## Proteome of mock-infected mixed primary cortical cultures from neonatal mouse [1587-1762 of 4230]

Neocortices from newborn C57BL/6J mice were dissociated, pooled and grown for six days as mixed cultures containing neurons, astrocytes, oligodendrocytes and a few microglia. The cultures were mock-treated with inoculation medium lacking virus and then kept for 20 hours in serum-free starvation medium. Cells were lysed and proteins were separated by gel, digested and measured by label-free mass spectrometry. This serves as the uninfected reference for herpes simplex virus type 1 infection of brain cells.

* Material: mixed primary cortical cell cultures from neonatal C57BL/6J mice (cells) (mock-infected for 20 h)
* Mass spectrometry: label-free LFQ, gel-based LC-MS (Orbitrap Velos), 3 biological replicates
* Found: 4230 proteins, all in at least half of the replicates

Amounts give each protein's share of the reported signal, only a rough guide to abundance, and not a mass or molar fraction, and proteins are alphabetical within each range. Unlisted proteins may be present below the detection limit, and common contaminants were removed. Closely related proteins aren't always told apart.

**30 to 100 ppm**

* Abhd4
* Ago1
* Amdhd2
* Anxa11
* Ap3d1
* Arl6ip5
* Atat1
* Auh
* Bin1
* Blvra
* Cd200
* Cd47
* Cds2
* Cend1
* Clasp2
* Clns1a
* Clptm1
* Clpx
* Cluh
* Coasy
* Coro1b
* Cox7b
* Cpne1
* Csk
* Csrp1
* Cstf1
* Ctnnd1
* Dag1
* Dek
* Dnah8
* Dnajc10
* Dnajc9
* Echdc1
* Edf1
* Egfr
* Enpp6
* Entpd2
* Entpd5
* Erap1
* Erg28
* Extl2
* Flot1
* Fubp3
* Gfpt1
* Glrx
* Gltp
* Glyr1
* Gnai1
* Gnai3
* Gpm6b
* Gpx4
* Gtf2i
* Gusb
* Hdgfl2
* Hmbs
* Hmgn2
* Hmgn5
* Hnrnph2
* Hs2st1
* Hsd17b8
* Hspa13
* Inpp1
* Kctd12
* L1cam
* Lancl1
* Lhfpl4
* Luc7l2
* Mapk8ip3
* Mapre3
* Mdp1
* Mecp2
* Metap2
* Mmut
* Mob4
* Mpdu1
* Mrpl1
* Mrpl15
* Mrpl19
* Mrps23
* Mtch1
* Nae1
* Nceh1
* Ncoa5
* Ndufa4
* Ndufb7
* Nfix
* Nisch
* Nrbp1
* Nucks1
* Nudt11/Nudt10
* Nudt16l1
* Nudt2
* Pbdc1
* Pbk
* Pdxdc1
* Pfkl
* Pfkp
* Pgm2l1
* Phyhipl
* Pla2g15
* Polr2h
* Ppa2
* Ppm1a
* Ppp6r3
* Prepl
* Prkar1a
* Prkar2a
* Prpf31
* Psmb8
* Psmd9
* Ptges3
* Pycr2
* Pycr3
* Q91V76 Ester hydrolase C11orf54 homolog
* Q9CYS6 Uncharacterized protein C2orf72 homolog
* Rab21
* Rab3a
* Rab4b
* Rab6b
* Rabep1
* Rae1
* Ralb
* Ranbp3
* Rap2a
* Rexo2
* Rmdn1
* Rock2
* Rpa1
* Rpl37a
* Rragc/Rragd
* Rras
* S100a4
* S100a6
* Safb
* Samhd1
* Sbds
* Scamp1
* Sccpdh
* Sec23ip
* Sec61a1
* Serpinb6
* Serpine2
* Sf3b4
* Slc16a1
* Slc25a10
* Smarce1
* Sms
* Smu1
* Snrnp40
* Spin1
* Srgap3
* Srp54
* Srp68
* Stam
* Stom
* Supt5h
* Sv2a
* Syp
* Taco1
* Tfam
* Thoc6
* Thrap3
* Timm8a1
* Tomm34
* Tpd52l2
* Trio
* Tspan7
* Tusc3
* Twf2
* Uba6
* Ufd1
* Vcam1
* Vsnl1
* Wdr77
* Wdr82
* Xpo7